# Cer 17:0;O2/22:0

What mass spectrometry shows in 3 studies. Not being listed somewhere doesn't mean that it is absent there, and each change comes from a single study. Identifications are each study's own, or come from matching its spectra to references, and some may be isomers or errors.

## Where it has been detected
skeletal muscle (Danio rerio)	1 study
whole body (Haemonchus contortus)	1 study
ear skin (Mus musculus)	1 study